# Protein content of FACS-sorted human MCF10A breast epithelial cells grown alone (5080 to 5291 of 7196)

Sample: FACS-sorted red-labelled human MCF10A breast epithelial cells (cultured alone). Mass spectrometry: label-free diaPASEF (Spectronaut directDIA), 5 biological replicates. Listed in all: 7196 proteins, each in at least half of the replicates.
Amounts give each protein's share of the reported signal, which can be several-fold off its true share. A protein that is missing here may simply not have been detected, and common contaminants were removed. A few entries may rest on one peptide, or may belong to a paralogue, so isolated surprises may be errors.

| rank | gene | accession | protein name | amount (ppm) | found in |
| --- | --- | --- | --- | --- | --- |
| 5080 | KIN | O60870 | DNA/RNA-binding protein KIN17 | 13 | 5/5 |
| 5081 | UBQLN2 | Q9UHD9 | Ubiquilin-2 | 13 | 5/5 |
| 5082 | CHMP7 | Q8WUX9 | Charged multivesicular body protein 7 | 13 | 5/5 |
| 5083 | SMARCD1 | Q96GM5 | SWI/SNF-related matrix-associated actin-dependent regulator of chromatin subfamily D member 1 | 13 | 5/5 |
| 5084 | C18orf21 | Q32NC0 | UPF0711 protein C18orf21 | 13 | 5/5 |
| 5085 | UBE2G1 | P62253 | Ubiquitin-conjugating enzyme E2 G1 | 13 | 5/5 |
| 5086 | NSMCE3 | Q96MG7 | Non-structural maintenance of chromosomes element 3 homolog | 13 | 5/5 |
| 5087 | MIEN1 | Q9BRT3 | Migration and invasion enhancer 1 | 13 | 5/5 |
| 5088 | LPIN3 | Q9BQK8 | Phosphatidate phosphatase LPIN3 | 13 | 5/5 |
| 5089 | TLCD3A | Q8TBR7 | TLC domain-containing protein 3A | 13 | 5/5 |
| 5090 | SPECC1L | Q69YQ0 | Cytospin-A | 13 | 5/5 |
| 5091 | COX17 | Q14061 | Cytochrome c oxidase copper chaperone | 13 | 5/5 |
| 5092 | SULT1A1 | P50225 | Sulfotransferase 1A1 | 13 | 5/5 |
| 5093 | TM7SF3 | Q9NS93 | Transmembrane 7 superfamily member 3 | 13 | 5/5 |
| 5094 | TRIM4 | Q9C037 | E3 ubiquitin-protein ligase TRIM4 | 13 | 5/5 |
| 5095 | FBXL8 | Q96CD0 | F-box/LRR-repeat protein 8 | 13 | 5/5 |
| 5096 | FAM168A | Q92567 | Protein FAM168A | 13 | 4/5 |
| 5097 | GPATCH1 | Q9BRR8 | G patch domain-containing protein 1 | 13 | 5/5 |
| 5098 | DYSF | O75923 | Dysferlin | 13 | 5/5 |
| 5099 | KIF2C | Q99661 | Kinesin-like protein KIF2C | 13 | 5/5 |
| 5100 | CDH2 | P19022 | Cadherin-2 | 13 | 5/5 |
| 5101 | TRUB2 | O95900 | Pseudouridylate synthase TRUB2, mitochondrial | 13 | 5/5 |
| 5102 | ATG2A | Q2TAZ0 | Autophagy-related protein 2 homolog A | 13 | 5/5 |
| 5103 | CNEP1R1 | Q8N9A8 | Nuclear envelope phosphatase-regulatory subunit 1 | 13 | 5/5 |
| 5104 | MUL1 | Q969V5 | Mitochondrial ubiquitin ligase activator of NFKB 1 | 13 | 5/5 |
| 5105 | SLC18B1 | Q6NT16 | MFS-type transporter SLC18B1 | 13 | 5/5 |
| 5106 | SUSD2 | Q9UGT4 | Sushi domain-containing protein 2 | 13 | 5/5 |
| 5107 | COA1 | Q9GZY4 | Cytochrome c oxidase assembly factor 1 homolog | 13 | 5/5 |
| 5108 | FIZ1 | Q96SL8 | Flt3-interacting zinc finger protein 1 | 13 | 5/5 |
| 5109 | FUNDC2 | Q9BWH2 | FUN14 domain-containing protein 2 | 13 | 5/5 |
| 5110 | KDF1 | Q8NAX2 | Keratinocyte differentiation factor 1 | 13 | 5/5 |
| 5111 | CRADD | P78560 | Death domain-containing protein CRADD | 13 | 5/5 |
| 5112 | NUDT14 | O95848 | Uridine diphosphate glucose pyrophosphatase NUDT14 | 13 | 4/5 |
| 5113 | ATF2 | P15336 | Cyclic AMP-dependent transcription factor ATF-2 | 13 | 5/5 |
| 5114 | MT-CO3 | P00414 | Cytochrome c oxidase subunit 3 | 13 | 5/5 |
| 5115 | TLR3 | O15455 | Toll-like receptor 3 | 13 | 5/5 |
| 5116 | DYRK1A | Q13627 | Dual specificity tyrosine-phosphorylation-regulated kinase 1A | 13 | 5/5 |
| 5117 | SPIN1 | Q9Y657 | Spindlin-1 | 13 | 5/5 |
| 5118 | RMC1 | Q96DM3 | Regulator of MON1-CCZ1 complex | 13 | 5/5 |
| 5119 | SOX15 | O60248 | Transcription factor SOX-15 | 13 | 5/5 |
| 5120 | FOXC2 | Q99958 | Forkhead box protein C2 | 13 | 5/5 |
| 5121 | SIPA1L1 | O43166 | Signal-induced proliferation-associated 1-like protein 1 | 13 | 5/5 |
| 5122 | PLPP6 | Q8IY26 | Polyisoprenoid diphosphate/phosphate phosphohydrolase PLPP6 | 13 | 5/5 |
| 5123 | HSP90AA4P | Q58FG1 | Putative heat shock protein HSP 90-alpha A4 | 13 | 5/5 |
| 5124 | ATP11A | P98196 | Phospholipid-transporting ATPase IH | 13 | 5/5 |
| 5125 | MOCS3 | O95396 | Adenylyltransferase and sulfurtransferase MOCS3 | 13 | 5/5 |
| 5126 | ZC2HC1A | Q96GY0 | Zinc finger C2HC domain-containing protein 1A | 13 | 5/5 |
| 5127 | GPC4 | O75487 | Glypican-4 | 13 | 5/5 |
| 5128 | ARRB2 | P32121 | Beta-arrestin-2 | 13 | 5/5 |
| 5129 | ZFTRAF1 | P0DTL6 | Zinc finger TRAF-type-containing protein 1 | 13 | 5/5 |
| 5130 | AXL | P30530 | Tyrosine-protein kinase receptor UFO | 13 | 5/5 |
| 5131 | ADCY3 | O60266 | Adenylate cyclase type 3 | 13 | 5/5 |
| 5132 | ZNF579 | Q8NAF0 | Zinc finger protein 579 | 13 | 5/5 |
| 5133 | TMEM179B | Q7Z7N9 | Transmembrane protein 179B | 13 | 5/5 |
| 5134 | MTHFSD | Q2M296 | Methenyltetrahydrofolate synthase domain-containing protein | 13 | 5/5 |
| 5135 | SIRT5 | Q9NXA8 | NAD-dependent protein deacylase sirtuin-5, mitochondrial | 13 | 5/5 |
| 5136 | MAN1B1 | Q9UKM7 | Endoplasmic reticulum mannosyl-oligosaccharide 1,2-alpha-mannosidase | 13 | 5/5 |
| 5137 | SCAF8 | Q9UPN6 | SR-related and CTD-associated factor 8 | 13 | 5/5 |
| 5138 | B4GAT1 | O43505 | Beta-1,4-glucuronyltransferase 1 | 13 | 5/5 |
| 5139 | DCUN1D4 | Q92564 | DCN1-like protein 4 | 13 | 5/5 |
| 5140 | MARF1 | Q9Y4F3 | Meiosis regulator and mRNA stability factor 1 | 13 | 5/5 |
| 5141 | BMP2K | Q9NSY1 | BMP-2-inducible protein kinase | 13 | 5/5 |
| 5142 | ARHGEF18 | Q6ZSZ5 | Rho guanine nucleotide exchange factor 18 | 13 | 5/5 |
| 5143 | PFKFB4 | Q16877 | 6-phosphofructo-2-kinase/fructose-2,6-bisphosphatase 4 | 13 | 5/5 |
| 5144 | BLOC1S4 | Q9NUP1 | Biogenesis of lysosome-related organelles complex 1 subunit 4 | 13 | 5/5 |
| 5145 | PXK | Q7Z7A4 | PX domain-containing protein kinase-like protein | 12 | 5/5 |
| 5146 | ANKRD27 | Q96NW4 | Ankyrin repeat domain-containing protein 27 | 12 | 5/5 |
| 5147 | ANKRD2 | Q9GZV1 | Ankyrin repeat domain-containing protein 2 | 12 | 5/5 |
| 5148 | MYO19 | Q96H55 | Unconventional myosin-XIX | 12 | 5/5 |
| 5149 | POGLUT2 | Q6UW63 | Protein O-glucosyltransferase 2 | 12 | 5/5 |
| 5150 | CCDC88C | Q9P219 | Protein Daple | 12 | 5/5 |
| 5151 | CETN3 | O15182 | Centrin-3 | 12 | 5/5 |
| 5152 | COBLL1 | Q53SF7 | Cordon-bleu protein-like 1 | 12 | 5/5 |
| 5153 | HDHD3 | Q9BSH5 | Haloacid dehalogenase-like hydrolase domain-containing protein 3 | 12 | 5/5 |
| 5154 | ELL | P55199 | RNA polymerase II elongation factor ELL | 12 | 5/5 |
| 5155 | PTP4A1 | Q93096 | Protein tyrosine phosphatase type IVA 1 | 12 | 5/5 |
| 5156 | BAD | Q92934 | Bcl2-associated agonist of cell death | 12 | 5/5 |
| 5157 | ZNF384 | Q8TF68 | Zinc finger protein 384 | 12 | 5/5 |
| 5158 | ANKRD52 | Q8NB46 | Serine/threonine-protein phosphatase 6 regulatory ankyrin repeat subunit C | 12 | 5/5 |
| 5159 | EPHX4 | Q8IUS5 | Epoxide hydrolase 4 | 12 | 5/5 |
| 5160 | ADAT2 | Q7Z6V5 | tRNA-specific adenosine deaminase 2 | 12 | 5/5 |
| 5161 | TM2D3 | Q9BRN9 | TM2 domain-containing protein 3 | 12 | 5/5 |
| 5162 | NME6 | O75414 | Nucleoside diphosphate kinase 6 | 12 | 5/5 |
| 5163 | CYTH2 | Q99418 | Cytohesin-2 | 12 | 5/5 |
| 5164 | TBC1D22A | Q8WUA7 | TBC1 domain family member 22A | 12 | 5/5 |
| 5165 | NAV2 | Q8IVL1 | Neuron navigator 2 | 12 | 5/5 |
| 5166 | STK17B | O94768 | Serine/threonine-protein kinase 17B | 12 | 5/5 |
| 5167 | ITSN2 | Q9NZM3 | Intersectin-2 | 12 | 5/5 |
| 5168 | IFT122 | Q9HBG6 | Intraflagellar transport protein 122 homolog | 12 | 5/5 |
| 5169 | TAB2 | Q9NYJ8 | TGF-beta-activated kinase 1 and MAP3K7-binding protein 2 | 12 | 5/5 |
| 5170 | UBE2F | Q969M7 | NEDD8-conjugating enzyme UBE2F | 12 | 5/5 |
| 5171 | MCRS1 | Q96EZ8 | Microspherule protein 1 | 12 | 5/5 |
| 5172 | SNX15 | Q9NRS6 | Sorting nexin-15 | 12 | 5/5 |
| 5173 | ZMYM2 | Q9UBW7 | Zinc finger MYM-type protein 2 | 12 | 5/5 |
| 5174 | GPC6 | Q9Y625 | Glypican-6 | 12 | 5/5 |
| 5175 | SIRT6 | Q8N6T7 | NAD-dependent protein deacylase sirtuin-6 | 12 | 5/5 |
| 5176 | PHYKPL | Q8IUZ5 | 5-phosphohydroxy-L-lysine phospho-lyase | 12 | 5/5 |
| 5177 | NRDE2 | Q9H7Z3 | Nuclear exosome regulator NRDE2 | 12 | 5/5 |
| 5178 | CSRP2 | Q16527 | Cysteine and glycine-rich protein 2 | 12 | 5/5 |
| 5179 | RREB1 | Q92766 | Ras-responsive element-binding protein 1 | 12 | 5/5 |
| 5180 | CIAO3 | Q9H6Q4 | Cytosolic iron-sulfur assembly component 3 | 12 | 5/5 |
| 5181 | PGS1 | Q32NB8 | CDP-diacylglycerol--glycerol-3-phosphate 3-phosphatidyltransferase, mitochondrial | 12 | 5/5 |
| 5182 | AGO3 | Q9H9G7 | Protein argonaute-3 | 12 | 5/5 |
| 5183 | DNAJB14 | Q8TBM8 | DnaJ homolog subfamily B member 14 | 12 | 5/5 |
| 5184 | TMEM101 | Q96IK0 | Transmembrane protein 101 | 12 | 5/5 |
| 5185 | PPIL3 | Q9H2H8 | Peptidyl-prolyl cis-trans isomerase-like 3 | 12 | 5/5 |
| 5186 | SLC35B1 | P78383 | Solute carrier family 35 member B1 | 12 | 4/5 |
| 5187 | CEP41 | Q9BYV8 | Centrosomal protein of 41 kDa | 12 | 5/5 |
| 5188 | RABGAP1L | Q5R372 | Rab GTPase-activating protein 1-like | 12 | 5/5 |
| 5189 | ULK3 | Q6PHR2 | Serine/threonine-protein kinase ULK3 | 12 | 5/5 |
| 5190 | RXRB | P28702 | Retinoic acid receptor RXR-beta | 12 | 5/5 |
| 5191 | FBXL6 | Q8N531 | F-box/LRR-repeat protein 6 | 12 | 5/5 |
| 5192 | EPB41L1 | Q9H4G0 | Band 4.1-like protein 1 | 12 | 5/5 |
| 5193 | MRGBP | Q9NV56 | MRG/MORF4L-binding protein | 12 | 5/5 |
| 5194 | CTU1 | Q7Z7A3 | Cytoplasmic tRNA 2-thiolation protein 1 | 12 | 5/5 |
| 5195 | SLC16A2 | P36021 | Monocarboxylate transporter 8 | 12 | 5/5 |
| 5196 | MAD2L1BP | Q15013 | MAD2L1-binding protein | 12 | 5/5 |
| 5197 | ARHGAP5 | Q13017 | Rho GTPase-activating protein 5 | 12 | 5/5 |
| 5198 | C2orf69 | Q8N8R5 | Mitochondrial protein C2orf69 | 12 | 5/5 |
| 5199 | VSNL1 | P62760 | Visinin-like protein 1 | 12 | 5/5 |
| 5200 | DENND4A | Q7Z401 | C-myc promoter-binding protein | 12 | 5/5 |
| 5201 | ATP6AP2 | O75787 | Renin receptor | 12 | 5/5 |
| 5202 | UBE3D | Q7Z6J8 | E3 ubiquitin-protein ligase E3D | 12 | 5/5 |
| 5203 | ALKBH2 | Q6NS38 | DNA oxidative demethylase ALKBH2 | 12 | 5/5 |
| 5204 | PRKAB1 | Q9Y478 | 5'-AMP-activated protein kinase subunit beta-1 | 12 | 5/5 |
| 5205 | RCOR3 | Q9P2K3 | REST corepressor 3 | 12 | 5/5 |
| 5206 | EIF4E2 | O60573 | Eukaryotic translation initiation factor 4E type 2 | 12 | 5/5 |
| 5207 | MAFG | O15525 | Transcription factor MafG | 12 | 5/5 |
| 5208 | NRBF2 | Q96F24 | Nuclear receptor-binding factor 2 | 12 | 5/5 |
| 5209 | NR2C2 | P49116 | Nuclear receptor subfamily 2 group C member 2 | 12 | 5/5 |
| 5210 | HIVEP2 | P31629 | Transcription factor HIVEP2 | 12 | 5/5 |
| 5211 | PANK3 | Q9H999 | Pantothenate kinase 3 | 12 | 5/5 |
| 5212 | SGMS1 | Q86VZ5 | Phosphatidylcholine:ceramide cholinephosphotransferase 1 | 12 | 5/5 |
| 5213 | DAXX | Q9UER7 | Death domain-associated protein 6 | 12 | 5/5 |
| 5214 | MINK1 | Q8N4C8 | Misshapen-like kinase 1 | 12 | 5/5 |
| 5215 | ISY1 | Q9ULR0 | Pre-mRNA-splicing factor ISY1 homolog | 12 | 5/5 |
| 5216 | MAEA | Q7L5Y9 | E3 ubiquitin-protein transferase MAEA | 12 | 5/5 |
| 5217 | UGGT2 | Q9NYU1 | UDP-glucose:glycoprotein glucosyltransferase 2 | 12 | 5/5 |
| 5218 | THBD | P07204 | Thrombomodulin | 12 | 5/5 |
| 5219 | TMEM186 | Q96B77 | Transmembrane protein 186 | 12 | 5/5 |
| 5220 | HERC2 | O95714 | E3 ubiquitin-protein ligase HERC2 | 12 | 5/5 |
| 5221 | EIF1AD | Q8N9N8 | Probable RNA-binding protein EIF1AD | 12 | 5/5 |
| 5222 | JMY | Q8N9B5 | Junction-mediating and -regulatory protein | 12 | 5/5 |
| 5223 | ANKRD28 | O15084 | Serine/threonine-protein phosphatase 6 regulatory ankyrin repeat subunit A | 12 | 5/5 |
| 5224 | SLC9A6 | Q92581 | Sodium/hydrogen exchanger 6 | 12 | 5/5 |
| 5225 | NECTIN2 | Q92692 | Nectin-2 | 12 | 5/5 |
| 5226 | PPP2R2D | Q66LE6 | Serine/threonine-protein phosphatase 2A 55 kDa regulatory subunit B delta isoform | 12 | 5/5 |
| 5227 | TENT4B | Q8NDF8 | Terminal nucleotidyltransferase 4B | 12 | 5/5 |
| 5228 | VPS39 | Q96JC1 | Vam6/Vps39-like protein | 12 | 5/5 |
| 5229 | MFN1 | Q8IWA4 | Mitofusin-1 | 12 | 5/5 |
| 5230 | USP22 | Q9UPT9 | Ubiquitin carboxyl-terminal hydrolase 22 | 12 | 5/5 |
| 5231 | CDK16 | Q00536 | Cyclin-dependent kinase 16 | 12 | 5/5 |
| 5232 | WDR45 | Q9Y484 | WD repeat domain phosphoinositide-interacting protein 4 | 12 | 5/5 |
| 5233 | NIPAL3 | Q6P499 | NIPA-like protein 3 | 12 | 5/5 |
| 5234 | HSCB | Q8IWL3 | Iron-sulfur cluster co-chaperone protein HscB | 12 | 5/5 |
| 5235 | PM20D1 | Q6GTS8 | N-fatty-acyl-amino acid synthase/hydrolase PM20D1 | 12 | 5/5 |
| 5236 | YEATS4 | O95619 | YEATS domain-containing protein 4 | 12 | 5/5 |
| 5237 | XPR1 | Q9UBH6 | Solute carrier family 53 member 1 | 12 | 5/5 |
| 5238 | ZCCHC10 | Q8TBK6 | Zinc finger CCHC domain-containing protein 10 | 12 | 5/5 |
| 5239 | GGA3 | Q9NZ52 | ADP-ribosylation factor-binding protein GGA3 | 12 | 5/5 |
| 5240 | DLG3 | Q92796 | Disks large homolog 3 | 12 | 5/5 |
| 5241 | RPP21 | Q9H633 | Ribonuclease P protein subunit p21 | 12 | 5/5 |
| 5242 | CDK13 | Q14004 | Cyclin-dependent kinase 13 | 12 | 5/5 |
| 5243 | ZBED6 | P86452 | Zinc finger BED domain-containing protein 6 | 12 | 5/5 |
| 5244 | ANAPC15 | P60006 | Anaphase-promoting complex subunit 15 | 12 | 5/5 |
| 5245 | INPP5K | Q9BT40 | Inositol polyphosphate 5-phosphatase K | 12 | 5/5 |
| 5246 | ATN1 | P54259 | Atrophin-1 | 12 | 5/5 |
| 5247 | DNAJC21 | Q5F1R6 | DnaJ homolog subfamily C member 21 | 12 | 5/5 |
| 5248 | SUOX | P51687 | Sulfite oxidase, mitochondrial | 12 | 5/5 |
| 5249 | TMEM254 | Q8TBM7 | Transmembrane protein 254 | 12 | 5/5 |
| 5250 | COBL | O75128 | Protein cordon-bleu | 12 | 5/5 |
| 5251 | UPF3B | Q9BZI7 | Regulator of nonsense transcripts 3B | 12 | 5/5 |
| 5252 | GTPBP8 | Q8N3Z3 | GTP-binding protein 8 | 12 | 5/5 |
| 5253 | PPP1R3D | O95685 | Protein phosphatase 1 regulatory subunit 3D | 12 | 5/5 |
| 5254 | CHAF1B | Q13112 | Chromatin assembly factor 1 subunit B | 12 | 5/5 |
| 5255 | TADA1 | Q96BN2 | Transcriptional adapter 1 | 12 | 5/5 |
| 5256 | WBP4 | O75554 | WW domain-binding protein 4 | 12 | 5/5 |
| 5257 | RAB17 | Q9H0T7 | Ras-related protein Rab-17 | 12 | 5/5 |
| 5258 | UAP1L1 | Q3KQV9 | UDP-N-acetylhexosamine pyrophosphorylase-like protein 1 | 12 | 5/5 |
| 5259 | CENPV | Q7Z7K6 | Centromere protein V | 12 | 5/5 |
| 5260 | LRSAM1 | Q6UWE0 | E3 ubiquitin-protein ligase LRSAM1 | 12 | 5/5 |
| 5261 | PPP6R2 | O75170 | Serine/threonine-protein phosphatase 6 regulatory subunit 2 | 12 | 5/5 |
| 5262 | MT-ND3 | P03897 | NADH-ubiquinone oxidoreductase chain 3 | 12 | 5/5 |
| 5263 | HOMER3 | Q9NSC5 | Homer protein homolog 3 | 12 | 5/5 |
| 5264 | SDF2 | Q99470 | Stromal cell-derived factor 2 | 12 | 5/5 |
| 5265 | ALG2 | Q9H553 | Alpha-1,3/1,6-mannosyltransferase ALG2 | 12 | 5/5 |
| 5266 | USP25 | Q9UHP3 | Ubiquitin carboxyl-terminal hydrolase 25 | 12 | 5/5 |
| 5267 | VIPAS39 | Q9H9C1 | Spermatogenesis-defective protein 39 homolog | 12 | 5/5 |
| 5268 | FDX2 | Q6P4F2 | Ferredoxin-2, mitochondrial | 12 | 4/5 |
| 5269 | IQSEC1 | Q6DN90 | IQ motif and SEC7 domain-containing protein 1 | 12 | 5/5 |
| 5270 | PTDSS1 | P48651 | Phosphatidylserine synthase 1 | 12 | 5/5 |
| 5271 | TYW1 | Q9NV66 | S-adenosyl-L-methionine-dependent tRNA 4-demethylwyosine synthase TYW1 | 12 | 5/5 |
| 5272 | CTPS2 | Q9NRF8 | CTP synthase 2 | 12 | 5/5 |
| 5273 | SLC39A11 | Q8N1S5 | Zinc transporter ZIP11 | 12 | 5/5 |
| 5274 | REPIN1 | Q9BWE0 | DNA-binding protein REPIN1 | 12 | 5/5 |
| 5275 | TPK1 | Q9H3S4 | Thiamine pyrophosphokinase 1 | 12 | 4/5 |
| 5276 | HSPA13 | P48723 | Heat shock 70 kDa protein 13 | 12 | 5/5 |
| 5277 | LMBRD1 | Q9NUN5 | Lysosomal cobalamin transport escort protein LMBD1 | 12 | 5/5 |
| 5278 | NANP | Q8TBE9 | N-acylneuraminate-9-phosphatase | 12 | 5/5 |
| 5279 | NEU1 | Q99519 | Sialidase-1 | 12 | 5/5 |
| 5280 | BRAP | Q7Z569 | BRCA1-associated protein | 12 | 5/5 |
| 5281 | EXOG | Q9Y2C4 | Nuclease EXOG, mitochondrial | 12 | 5/5 |
| 5282 | KAT7 | O95251 | Histone acetyltransferase KAT7 | 12 | 5/5 |
| 5283 | TTC9C | Q8N5M4 | Tetratricopeptide repeat protein 9C | 12 | 5/5 |
| 5284 | SERINC1 | Q9NRX5 | Serine incorporator 1 | 12 | 5/5 |
| 5285 | ZFAND1 | Q8TCF1 | AN1-type zinc finger protein 1 | 12 | 5/5 |
| 5286 | B3GNT3 | Q9Y2A9 | N-acetyllactosaminide beta-1,3-N-acetylglucosaminyltransferase 3 | 12 | 5/5 |
| 5287 | RRM2 | P31350 | Ribonucleoside-diphosphate reductase subunit M2 | 11 | 5/5 |
| 5288 | OGFOD3 | Q6PK18 | 2-oxoglutarate and iron-dependent oxygenase domain-containing protein 3 | 11 | 5/5 |
| 5289 | PTGS1 | P23219 | Prostaglandin G/H synthase 1 | 11 | 5/5 |
| 5290 | CEP170B | Q9Y4F5 | Centrosomal protein of 170 kDa protein B | 11 | 5/5 |
| 5291 | TLE3 | Q04726 | Transducin-like enhancer protein 3 | 11 | 5/5 |